Epb41l2 Erythrocyte membrane protein band 4.1-like 2, Rattus norvegicus

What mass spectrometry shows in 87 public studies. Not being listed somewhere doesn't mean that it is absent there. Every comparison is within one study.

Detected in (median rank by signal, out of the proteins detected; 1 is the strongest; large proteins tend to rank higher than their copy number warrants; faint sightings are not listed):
trigeminal ganglion — no. 55 of 4800 (1 study)
retina — no. 30 of 350 (1 study)
cerebellar white matter — no. 240 of 4900 (1 study)
oligodendrocyte precursor cells — no. 240 of 3400 (1 study)
cardiomyocyte-neuron co-culture — no. 200 of 2500 (1 study)
INS-1 cells — no. 310 of 5000 (1 study)
lung — no. 430 of 7600 (2 studies, 370 to 500)
hippocampus — no. 320 of 4000 (9 studies, middle half 210 to 550)
astrocytes — no. 320 of 3700 (1 study)
medial amygdala — no. 360 of 4500 (1 study)
neurointermediate lobe of pituitary — no. 490 of 7000 (1 study)
left atrium — no. 470 of 5600 (1 study)
right atrium — no. 510 of 5700 (1 study)
spinal cord — no. 570 of 6700 (2 studies, 530 to 620)
INS-1E cells — no. 570 of 6300 (2 studies, 500 to 630)
neocortex — no. 410 of 3300 (1 study)
bone marrow mesenchymal stromal cells — no. 620 of 7300 (1 study)
cochlea — no. 330 of 2000 (1 study)
cerebellum molecular layer — no. 550 of 5100 (1 study)
R28 cells — no. 510 of 4200 (1 study)
colon — no. 340 of 1800 (1 study)
atrial cardiomyocytes — no. 560 of 4400 (1 study)
medial prefrontal cortex — no. 580 of 4500 (1 study)
ovary — no. 430 of 2400 (1 study)
right ventricle — no. 640 of 5300 (1 study)
visual cortex — no. 390 of 1900 (1 study)
left ventricle — no. 660 of 5400 (1 study)
brain — no. 540 of 3300 (5 studies, 320 to 840)
heart left ventricle — no. 550 of 3300 (5 studies, 96 to 1700)
spinal dorsal horn — no. 400 of 1700 (1 study)
heart primordium — no. 830 of 7200 (1 study)
frontal cortex — no. 760 of 5800 (2 studies, 330 to 1200)
ependymal cells — no. 350 of 1100 (1 study)
primitive heart tube — no. 870 of 7100 (1 study)
glomerulus — no. 840 of 6200 (1 study)
cardiac fibroblasts — no. 590 of 2800 (1 study)
nucleus accumbens — no. 940 of 5900 (2 studies, 400 to 1500)
biotube graft — no. 510 of 1600 (1 study)
prostate — no. 820 of 3900 (1 study)
testis — no. 920 of 4400 (2 studies, 720 to 1100)
NR8383 cells — no. 1100 of 6000 (1 study)
submandibular gland — no. 1000 of 4700 (1 study)
cardiomyocytes — no. 970 of 4000 (3 studies, 710 to 1900)
RCS cells — no. 980 of 3400 (1 study)
cortical neurons — no. 1300 of 4700 (1 study)
blood — no. 700 of 1400 (1 study)
heart — no. 1300 of 4300 (8 studies, middle half 530 to 1500)
thymus — no. 1500 of 3800 (1 study)
skeletal muscle — no. 1400 of 3400 (1 study)
kidney tubules — no. 2000 of 5900 (1 study)
kidney — no. 2200 of 7300 (3 studies, 1900 to 2600)
cerebral cortex — no. 1600 of 3900 (1 study)
liver — no. 1700 of 3700 (5 studies, 860 to 3000)
PC12 cells — no. 2000 of 3700 (2 studies, 1800 to 2200)
Sertoli cells — no. 2200 of 4400 (1 study)
cultured neuronal cells — no. 2900 of 6300 (1 study)

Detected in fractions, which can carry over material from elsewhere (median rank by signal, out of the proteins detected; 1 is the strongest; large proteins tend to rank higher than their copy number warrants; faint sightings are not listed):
L6 myoblasts, membranes — no. 22 of 6200 (1 study)
INS-1E cells, nucleus — no. 290 of 9300 (1 study)
frontal cortex, synaptosomes — no. 300 of 6700 (1 study)
brain, synaptic vesicles — no. 230 of 3200 (1 study)
INS-1E cells, membranes — no. 390 of 9300 (1 study)
hippocampus, synaptoneurosomes — no. 280 of 3800 (1 study)
striatum, membranes — no. 240 of 2400 (1 study)
hippocampus, synaptosomes — no. 270 of 2100 (1 study)
right ventricle, mitochondria — no. 340 of 2500 (1 study)
cardiomyocytes, membranes and myofilaments — no. 360 of 1500 (1 study)
INS-1E cells, cytoplasm — no. 890 of 6800 (1 study)

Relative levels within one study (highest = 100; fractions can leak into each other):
lung 100, testis 50, skeletal muscle 19, kidney 15
microvascular fragment spheroids 100, angiotumoroids 43, tumor cell spheroids 35
fractions of INS-1E cells: nucleus 100, membranes 42, whole 32, cytoplasm 22

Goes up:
Tbx18 transduction vs GFP transduction [neonatal rat ventricular myocytes in culture]: 1.5× (n=5)

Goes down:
angiotumoroid (tumor cells plus microvascular fragments) vs microvascular fragment spheroid [angiotumoroids of primary rat breast tumor cells co-cultured with adipose-derived microvascular fragments in low-attachment culture vs spheroids of rat adipose-derived microvascular fragments grown in low-attachment culture]: 2.3× (n=4)
1 day of differentiation vs undifferentiated myoblasts [membrane-enriched fraction of rat L6 myoblast cell line differentiated into myotubes]: 1.4× (n=3)
3 days of differentiation vs undifferentiated myoblasts [membrane-enriched fraction of rat L6 myoblast cell line differentiated into myotubes]: 1.8× (n=3)
7-day myotubes vs undifferentiated myoblasts [membrane-enriched fraction of rat L6 myoblast cell line differentiated into myotubes]: 2.9× (n=3)

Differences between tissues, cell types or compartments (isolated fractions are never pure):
brain vs liver [Rattus norvegicus]: 5.3× higher (n=3)
cardiac fibroblasts vs cardiomyocytes [Rattus norvegicus]: 2× higher (n=3)
cytoplasm vs total lysate [Rattus norvegicus INS-1E cells]: 1.8× lower (n=3)
nucleus vs total lysate [Rattus norvegicus INS-1E cells]: 2.9× higher (n=3)
tubules vs glomeruli, after ex vivo perifusion [Rattus norvegicus]: 3.8× lower (n=3)
lung vs kidney [Rattus norvegicus]: 6.2× higher (n=4)
testis vs kidney [Rattus norvegicus]: 3.4× higher (n=4)
testis vs liver [Rattus norvegicus]: 5.6× higher (n=3)

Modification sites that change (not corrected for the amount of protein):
S154 phosphorylation (D3ZAY7): hyperosmotic stress vs untreated [differentiated rat L6 myotubes]: 1.6× lower (n=3)
S195 phosphorylation (D3ZAY7): hyperosmotic stress vs untreated [differentiated rat L6 myotubes]: 1.9× lower (n=3)
S637 phosphorylation (D3ZAY7): hyperosmotic stress vs untreated [differentiated rat L6 myotubes]: 1.5× higher (n=3)
S639 phosphorylation (D3ZM69): DNP vs untreated [differentiated rat L6 myotubes]: 2.8× higher (n=4)
S639 phosphorylation (D3ZM69): aripiprazole vs untreated [differentiated rat L6 myotubes]: 3.6× higher (n=4)
S639 phosphorylation (D3ZM69): TPA vs untreated [differentiated rat L6 myotubes]: 2.8× higher (n=3)
S87 phosphorylation (D3ZAY7): DNP vs untreated [differentiated rat L6 myotubes]: 3.7× lower (n=4)
S89 phosphorylation (D3ZAY7): aripiprazole vs untreated [differentiated rat L6 myotubes]: 6.3× higher (n=4)
S89 phosphorylation (D3ZAY7): AICAR and A-769662 vs untreated [differentiated rat L6 myotubes]: 10× higher (n=3)